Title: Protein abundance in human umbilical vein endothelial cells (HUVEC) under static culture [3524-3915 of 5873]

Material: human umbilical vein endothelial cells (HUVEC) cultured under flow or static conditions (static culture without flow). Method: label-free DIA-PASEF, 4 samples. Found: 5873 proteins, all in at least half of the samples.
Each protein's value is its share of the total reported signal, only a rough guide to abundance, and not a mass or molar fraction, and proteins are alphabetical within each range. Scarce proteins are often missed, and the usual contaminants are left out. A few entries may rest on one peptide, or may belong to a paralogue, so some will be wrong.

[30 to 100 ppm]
symbol,description
AAMP,Angio-associated migratory cell protein
AGPAT3,1-acyl-sn-glycerol-3-phosphate acyltransferase gamma
ANGPT2,Angiopoietin-2
ARMT1,Damage-control phosphatase ARMT1
ARSB,Arylsulfatase B
ASCC1,Activating signal cointegrator 1 complex subunit 1
ATP13A1,Endoplasmic reticulum transmembrane helix translocase
B4GALT7,"Beta-1,4-galactosyltransferase 7"
BAK1,Bcl-2 homologous antagonist/killer
BOLA1,BolA-like protein 1
CARD8,Caspase recruitment domain-containing protein 8
CCNK,Cyclin-K
CCZ1B/CCZ1,Vacuolar fusion protein CCZ1 homolog B
CD2BP2,CD2 antigen cytoplasmic tail-binding protein 2
CDC42BPA,Serine/threonine-protein kinase MRCK alpha
CDC42EP5,Cdc42 effector protein 5
CISD1,CDGSH iron-sulfur domain-containing protein 1
CNOT2,CCR4-NOT transcription complex subunit 2
CST3,Cystatin-C
DAXX,Death domain-associated protein 6
DENND3,DENN domain-containing protein 3
DIS3L2,DIS3-like exonuclease 2
DLG1,Disks large homolog 1
DNAAF5,Dynein axonemal assembly factor 5
DNAJC1,DnaJ homolog subfamily C member 1
DNTTIP2,Deoxynucleotidyltransferase terminal-interacting protein 2
DPM3,Dolichol-phosphate mannosyltransferase subunit 3
EEFSEC,Selenocysteine-specific elongation factor
EPN1,Epsin-1
ERLEC1,Endoplasmic reticulum lectin 1
FOXO1,Forkhead box protein O1
GLRX,Glutaredoxin-1
HECTD3,E3 ubiquitin-protein ligase HECTD3
HLA-E,"HLA class I histocompatibility antigen, alpha chain E"
IAH1,Isoamyl acetate-hydrolyzing esterase 1 homolog
IFITM2,Interferon-induced transmembrane protein 2
INSR,Insulin receptor
IRAK4,Interleukin-1 receptor-associated kinase 4
KLC4,Kinesin light chain 4
LRCH3,DISP complex protein LRCH3
METAP2,Methionine aminopeptidase 2
MGLL,Monoglyceride lipase
MINK1,Misshapen-like kinase 1
MPRIP,Myosin phosphatase Rho-interacting protein
MRC2,C-type mannose receptor 2
MRPL14,Large ribosomal subunit protein uL14m
MRPL9,Large ribosomal subunit protein bL9m
MRPS17,Small ribosomal subunit protein uS17m
MTHFS,5-formyltetrahydrofolate cyclo-ligase
NAT1,Arylamine N-acetyltransferase 1
NFS1,Cysteine desulfurase
NME4,"Nucleoside diphosphate kinase, mitochondrial"
NMRAL1,NmrA-like family domain-containing protein 1
NRF1,Nuclear respiratory factor 1
NSMCE2,E3 SUMO-protein ligase NSE2
PANK4,4'-phosphopantetheine phosphatase
PCM1,Pericentriolar material 1 protein
PDS5B,Sister chromatid cohesion protein PDS5 homolog B
PEX5,Peroxisomal targeting signal 1 receptor
PPAN,Suppressor of SWI4 1 homolog
PPFIA1,Liprin-alpha-1
PSEN1,Presenilin-1
PTK7,Inactive tyrosine-protein kinase 7
RABEP1,Rab GTPase-binding effector protein 1
RABL3,Rab-like protein 3
RAP1BL,Ras-related protein Rap-1b-like protein
RCC1L,RCC1-like G exchanging factor-like protein
RSL24D1,Probable ribosome biogenesis protein RLP24
SELENOF,Selenoprotein F
SNX17,Sorting nexin-17
SRPK1,SRSF protein kinase 1
THOC5,THO complex subunit 5
THUMPD1,THUMP domain-containing protein 1
TIMM21,Mitochondrial import inner membrane translocase subunit Tim21
TKFC,Triokinase/FMN cyclase
TRIM5,Tripartite motif-containing protein 5
TXNRD2,"Thioredoxin reductase 2, mitochondrial"
UBE2B,Ubiquitin-conjugating enzyme E2 B
UTP25,U3 small nucleolar RNA-associated protein 25 homolog
VPS45,Vacuolar protein sorting-associated protein 45
VRK1,Serine/threonine-protein kinase VRK1
WDR11,WD repeat-containing protein 11
WDR6,tRNA (34-2'-O)-methyltransferase regulator WDR6
WFIKKN2,"WAP, Kazal, immunoglobulin, Kunitz and NTR domain-containing protein 2"
ZHX1,Zinc fingers and homeoboxes protein 1
ZZEF1,Zinc finger ZZ-type and EF-hand domain-containing protein 1

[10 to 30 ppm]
gene,protein
AACS,Acetoacetyl-CoA synthetase
ABHD12,Lysophosphatidylserine lipase ABHD12
ABRAXAS2,BRISC complex subunit Abraxas 2
ACSF2,"Medium-chain acyl-CoA ligase ACSF2, mitochondrial"
ADAMTS4,A disintegrin and metalloproteinase with thrombospondin motifs 4
AFM,Afamin
AGO2,Protein argonaute-2
AGPAT2,1-acyl-sn-glycerol-3-phosphate acyltransferase beta
AGTRAP,Type-1 angiotensin II receptor-associated protein
AKAP8,A-kinase anchor protein 8
ANO10,Anoctamin-10
ANP32E,Acidic leucine-rich nuclear phosphoprotein 32 family member E
ANTXR2,Anthrax toxin receptor 2
AP1S2,AP-1 complex subunit sigma-2
ARHGAP31,Rho GTPase-activating protein 31
ARHGEF28,Rho guanine nucleotide exchange factor 28
ARL2BP,ADP-ribosylation factor-like protein 2-binding protein
ARL6IP1,ADP-ribosylation factor-like protein 6-interacting protein 1
ARMC6,Armadillo repeat-containing protein 6
ARMC8,Armadillo repeat-containing protein 8
ARPIN,Arpin
ASDURF,ASNSD1 upstream open reading frame protein
ASPSCR1,Tether containing UBX domain for GLUT4
ATP2C1,Calcium-transporting ATPase type 2C member 1
ATP6AP2,Renin receptor
B3GNT2,"N-acetyllactosaminide beta-1,3-N-acetylglucosaminyltransferase 2"
BAG1,BAG family molecular chaperone regulator 1
BCAM,Basal cell adhesion molecule
BCKDK,Branched-chain alpha-ketoacid dehydrogenase kinase
BLOC1S3,Biogenesis of lysosome-related organelles complex 1 subunit 3
BLOC1S4,Biogenesis of lysosome-related organelles complex 1 subunit 4
BORCS6,BLOC-1-related complex subunit 6
BRI3BP,BRI3-binding protein
CAV2,Caveolin-2
CCDC12,Coiled-coil domain-containing protein 12
CCDC43,Coiled-coil domain-containing protein 43
CD99,CD99 antigen
CD99L2,CD99 antigen-like protein 2
CDC16,Cell division cycle protein 16 homolog
CDC34,Ubiquitin-conjugating enzyme E2 R1
CDK12,Cyclin-dependent kinase 12
CERT1,Ceramide transfer protein
CHCHD6,MICOS complex subunit MIC25
CHD2,Chromodomain-helicase-DNA-binding protein 2
CHKB,Choline/ethanolamine kinase
CHURC1,Protein Churchill
CIAO1,Probable cytosolic iron-sulfur protein assembly protein CIAO1
CLASP2,CLIP-associating protein 2
CMTM6,CKLF-like MARVEL transmembrane domain-containing protein 6
CMTR1,Cap-specific mRNA (nucleoside-2'-O-)-methyltransferase 1
CNOT7,CCR4-NOT transcription complex subunit 7
COG7,Conserved oligomeric Golgi complex subunit 7
COL5A1,Collagen alpha-1(V) chain
COL6A1,Collagen alpha-1(VI) chain
COLEC12,Collectin-12
COMMD3,COMM domain-containing protein 3
COQ9,"Ubiquinone biosynthesis protein COQ9, mitochondrial"
CPQ,Carboxypeptidase Q
CRIP1,Cysteine-rich protein 1
CRTC2,CREB-regulated transcription coactivator 2
CSNK1G3,Casein kinase I isoform gamma-3
CTR9,RNA polymerase-associated protein CTR9 homolog
CUTA,Protein CutA
CUX1,Homeobox protein cut-like 1
DCUN1D1,DCN1-like protein 1
DDX20,Probable ATP-dependent RNA helicase DDX20
DDX49,Probable ATP-dependent RNA helicase DDX49
DDX52,Probable ATP-dependent RNA helicase DDX52
DENND4C,DENN domain-containing protein 4C
DESI1,Desumoylating isopeptidase 1
DNAJC17,DnaJ homolog subfamily C member 17
DPH5,Diphthine methyl ester synthase
ECSIT,"Evolutionarily conserved signaling intermediate in Toll pathway, mitochondrial"
EDEM3,ER degradation-enhancing alpha-mannosidase-like protein 3
EIF2B3,Translation initiation factor eIF2B subunit gamma
ELP2,Elongator complex protein 2
EMC8,ER membrane protein complex subunit 8
EML2,Echinoderm microtubule-associated protein-like 2
ERGIC3,Endoplasmic reticulum-Golgi intermediate compartment protein 3
EXOC6,Exocyst complex component 6
EXOG,"Nuclease EXOG, mitochondrial"
EXOSC6,Exosome complex component MTR3
FADS2,Acyl-CoA 6-desaturase
FAM210A,Protein FAM210A
FAM3C,Protein FAM3C
FAM89B,Leucine repeat adapter protein 25
FAM91A1,Protein FAM91A1
FAR1,Fatty acyl-CoA reductase 1
FAR2,Fatty acyl-CoA reductase 2
FLCN,Folliculin
FLI1,Friend leukemia integration 1 transcription factor
FLRT2,Leucine-rich repeat transmembrane protein FLRT2
FLT4,Vascular endothelial growth factor receptor 3
FMR1,Fragile X messenger ribonucleoprotein 1
FN3K,Fructosamine-3-kinase
FNBP1,Formin-binding protein 1
FNDC3A,Fibronectin type-III domain-containing protein 3A
FRMD8,FERM domain-containing protein 8
FUNDC2,FUN14 domain-containing protein 2
FXN,"Frataxin, mitochondrial"
FYCO1,FYVE and coiled-coil domain-containing protein 1
GABARAPL1,Gamma-aminobutyric acid receptor-associated protein-like 1
GABPA,GA-binding protein alpha chain
GATAD2B,Transcriptional repressor p66-beta
GEMIN4,Gem-associated protein 4
GFM2,"Ribosome-releasing factor 2, mitochondrial"
GIMAP7,GTPase IMAP family member 7
GLT8D1,Glycosyltransferase 8 domain-containing protein 1
GOLGA5,Golgin subfamily A member 5
GOLPH3,Golgi phosphoprotein 3
GPX7,Glutathione peroxidase 7
GSTZ1,Maleylacetoacetate isomerase
GTF2B,Transcription initiation factor IIB
GTPBP1,GTP-binding protein 1
GUSB,Beta-glucuronidase
HDAC6,Protein deacetylase HDAC6
HDAC7,Histone deacetylase 7
HECTD1,E3 ubiquitin-protein ligase HECTD1
HEXIM1,Protein HEXIM1
HIKESHI,Protein Hikeshi
HMOX1,Heme oxygenase 1
HSBP1,Heat shock factor-binding protein 1
HSPA13,Heat shock 70 kDa protein 13
HTATSF1,17S U2 SnRNP complex component HTATSF1
ICMT,Protein-S-isoprenylcysteine O-methyltransferase
IGFBP4,Insulin-like growth factor-binding protein 4
IKBKB,Inhibitor of nuclear factor kappa-B kinase subunit beta
INPP5K,Inositol polyphosphate 5-phosphatase K
IPO8,Importin-8
ISY1,Pre-mRNA-splicing factor ISY1 homolog
JMJD6,Bifunctional arginine demethylase and lysyl-hydroxylase JMJD6
KHDRBS3,"KH domain-containing, RNA-binding, signal transduction-associated protein 3"
KIAA2013,Uncharacterized protein KIAA2013
KRR1,KRR1 small subunit processome component homolog
LAMA5,Laminin subunit alpha-5
LANCL2,LanC-like protein 2
LARS2,"Leucine--tRNA ligase, mitochondrial"
LDAH,Lipid droplet-associated hydrolase
LEMD3,Inner nuclear membrane protein Man1
LIMS3/LIMS4,LIM and senescent cell antigen-like-containing domain protein 3
LIN7C,Protein lin-7 homolog C
LIX1L,LIX1-like protein
LLGL1,Lethal(2) giant larvae protein homolog 1
MAP2,Microtubule-associated protein 2
MAP2K4,Dual specificity mitogen-activated protein kinase kinase 4
MCCC1,"Methylcrotonoyl-CoA carboxylase subunit alpha, mitochondrial"
MEAF6,Chromatin modification-related protein MEAF6
MED20,Mediator of RNA polymerase II transcription subunit 20
MED25,Mediator of RNA polymerase II transcription subunit 25
METTL3,N(6)-adenosine-methyltransferase catalytic subunit METTL3
MFGE8,Lactadherin
MGST3,"Glutathione S-transferase 3, mitochondrial"
MKRN2,E3 ubiquitin-protein ligase makorin-2
MMGT1,ER membrane protein complex subunit 5
MMP2,72 kDa type IV collagenase
MORF4L1,Mortality factor 4-like protein 1
MOSPD2,Motile sperm domain-containing protein 2
MRPL20,Large ribosomal subunit protein bL20m
MRPL27,Large ribosomal subunit protein bL27m
MRPL34,Large ribosomal subunit protein bL34m
MRPS33,Small ribosomal subunit protein mS33
MRPS5,Small ribosomal subunit protein uS5m
MRPS9,Small ribosomal subunit protein uS9m
MSH6,DNA mismatch repair protein Msh6
MSRB3,Methionine-R-sulfoxide reductase B3
MTMR2,"Phosphatidylinositol-3,5-bisphosphate 3-phosphatase MTMR2"
MTMR9,Myotubularin-related protein 9
MVK,Mevalonate kinase
NCAPD2,Condensin complex subunit 1
NCK2,Cytoplasmic protein NCK2
NCOA7,Nuclear receptor coactivator 7
NCS1,Neuronal calcium sensor 1
NDUFS4,"NADH dehydrogenase [ubiquinone] iron-sulfur protein 4, mitochondrial"
NEGR1,Neuronal growth regulator 1
NFIC,Nuclear factor 1 C-type
NHERF2,Na(+)/H(+) exchange regulatory cofactor NHE-RF2
NIP7,60S ribosome subunit biogenesis protein NIP7 homolog
NKRF,NF-kappa-B-repressing factor
NOLC1,Nucleolar and coiled-body phosphoprotein 1
NOTCH1,Neurogenic locus notch homolog protein 1
NUB1,NEDD8 ultimate buster 1
NUP85,Nuclear pore complex protein Nup85
OCIAD2,OCIA domain-containing protein 2
OGFOD1,Prolyl 3-hydroxylase OGFOD1
OPTN,Optineurin
OSBPL9,Oxysterol-binding protein-related protein 9
OSGEP,tRNA N6-adenosine threonylcarbamoyltransferase
PARP12,Protein mono-ADP-ribosyltransferase PARP12
PC,"Pyruvate carboxylase, mitochondrial"
PDLIM3,PDZ and LIM domain protein 3
PEX19,Peroxisomal biogenesis factor 19
PHACTR4,Phosphatase and actin regulator 4
PIEZO2,Piezo-type mechanosensitive ion channel component 2
PIGK,GPI-anchor transamidase
PIP4K2B,Phosphatidylinositol 5-phosphate 4-kinase type-2 beta
PNO1,RNA-binding protein PNO1
POLB,DNA polymerase beta
POLR1A,DNA-directed RNA polymerase I subunit RPA1
PPOX,Protoporphyrinogen oxidase
PPP1CC,Serine/threonine-protein phosphatase PP1-gamma catalytic subunit
PPP1R10,Serine/threonine-protein phosphatase 1 regulatory subunit 10
PPP2R1B,Serine/threonine-protein phosphatase 2A 65 kDa regulatory subunit A beta isoform
PPP2R2D,Serine/threonine-protein phosphatase 2A 55 kDa regulatory subunit B delta isoform
PPP6R2,Serine/threonine-protein phosphatase 6 regulatory subunit 2
PPWD1,Peptidylprolyl isomerase domain and WD repeat-containing protein 1
PRAG1,Inactive tyrosine-protein kinase PRAG1
PRKAB1,5'-AMP-activated protein kinase subunit beta-1
PURB,Transcriptional regulator protein Pur-beta
QRICH1,Transcriptional regulator QRICH1
QSOX1,Sulfhydryl oxidase 1
QTRT2,Queuine tRNA-ribosyltransferase accessory subunit 2
RAB23,Ras-related protein Rab-23
RABAC1,Prenylated Rab acceptor protein 1
RABEPK,Rab9 effector protein with kelch motifs
RAMAC,RNA guanine-N7 methyltransferase activating subunit
RBM27,RNA-binding protein 27
RBM34,RNA-binding protein 34
RFC3,Replication factor C subunit 3
RFT1,Man(5)GlcNAc(2)-PP-dolichol translocation protein RFT1
RINT1,RAD50-interacting protein 1
RMND5A,E3 ubiquitin-protein transferase RMND5A
RNF149,E3 ubiquitin-protein ligase RNF149
RNF31,E3 ubiquitin-protein ligase RNF31
RPAP1,RNA polymerase II-associated protein 1
RRP15,RRP15-like protein
RSPRY1,RING finger and SPRY domain-containing protein 1
RUSF1,RUS family member 1
SCAF11,Protein SCAF11
SCLY,Selenocysteine lyase
SEC22A,Vesicle-trafficking protein SEC22a
SEH1L,Nucleoporin SEH1
SF3B5,Splicing factor 3B subunit 5
SHMT1,"Serine hydroxymethyltransferase, cytosolic"
SIL1,Nucleotide exchange factor SIL1
SIRT5,"NAD-dependent protein deacylase sirtuin-5, mitochondrial"
SLC17A5,Sialin
SLC27A4,Long-chain fatty acid transport protein 4
SLC2A3,"Solute carrier family 2, facilitated glucose transporter member 3"
SLC30A6,Zinc transporter 6
SLC7A1,High affinity cationic amino acid transporter 1
SLC9A1,Sodium/hydrogen exchanger 1
SMAD1,Mothers against decapentaplegic homolog 1
SMAD4,Mothers against decapentaplegic homolog 4
SMG1,Serine/threonine-protein kinase SMG1
SMTN,Smoothelin
SNF8,Vacuolar-sorting protein SNF8
SOX18,Transcription factor SOX-18
SPG21,Maspardin
SPHK1,Sphingosine kinase 1
SPPL2A,Signal peptide peptidase-like 2A
ST6GALNAC3,"Alpha-N-acetylgalactosaminide alpha-2,6-sialyltransferase 3"
STAG2,Cohesin subunit SA-2
STAU2,Double-stranded RNA-binding protein Staufen homolog 2
STK38L,Serine/threonine-protein kinase 38-like
STK4,Serine/threonine-protein kinase 4
SUPT6H,Transcription elongation factor SPT6
SURF1,Surfeit locus protein 1
SVIP,Small VCP/p97-interacting protein
SYNE3,Nesprin-3
TARS2,"Threonine--tRNA ligase, mitochondrial"
TBC1D17,TBC1 domain family member 17
TEX10,Testis-expressed protein 10
TEX264,Testis-expressed protein 264
TFB1M,"Dimethyladenosine transferase 1, mitochondrial"
TFIP11,Tuftelin-interacting protein 11
TGFBR2,TGF-beta receptor type-2
TGFBRAP1,Transforming growth factor-beta receptor-associated protein 1
TM4SF18,Transmembrane 4 L6 family member 18
TMED3,Transmembrane emp24 domain-containing protein 3
TMEM87A,Transmembrane protein 87A
TMUB1,Transmembrane and ubiquitin-like domain-containing protein 1
TNFSF4,Tumor necrosis factor ligand superfamily member 4
TRAPPC10,Trafficking protein particle complex subunit 10
TRAPPC2/TRAPPC2B,Trafficking protein particle complex subunit 2
TRIP11,Thyroid receptor-interacting protein 11
TRIR,Telomerase RNA component interacting RNase
TRMT112,Multifunctional methyltransferase subunit TRM112-like protein
TSC22D1,TSC22 domain family protein 1
TTL,Tubulin--tyrosine ligase
TUBA1C,Tubulin alpha-1C chain
TUBGCP2,Gamma-tubulin complex component 2
TUBGCP3,Gamma-tubulin complex component 3
TXNDC9,Thioredoxin domain-containing protein 9
UBE2J1,Ubiquitin-conjugating enzyme E2 J1
UBE3A,Ubiquitin-protein ligase E3A
UBIAD1,UbiA prenyltransferase domain-containing protein 1
UBP1,Upstream-binding protein 1
UQCC3,Ubiquinol-cytochrome-c reductase complex assembly factor 3
URI1,Unconventional prefoldin RPB5 interactor 1
USP24,Ubiquitin carboxyl-terminal hydrolase 24
USP4,Ubiquitin carboxyl-terminal hydrolase 4
UTP11,Probable U3 small nucleolar RNA-associated protein 11
VASH1,Tubulinyl-Tyr carboxypeptidase 1
VPS39,Vam6/Vps39-like protein
VPS53,Vacuolar protein sorting-associated protein 53 homolog
VWA5A,von Willebrand factor A domain-containing protein 5A
WARS2,"Tryptophan--tRNA ligase, mitochondrial"
WDR33,pre-mRNA 3' end processing protein WDR33
WDR48,WD repeat-containing protein 48
WTAP,Pre-mRNA-splicing regulator WTAP
XPA,DNA repair protein complementing XP-A cells
XRCC1,DNA repair protein XRCC1
YAP1,Transcriptional coactivator YAP1
YTHDF1,YTH domain-containing family protein 1
ZDHHC20,Palmitoyltransferase ZDHHC20
ZPR1,Zinc finger protein ZPR1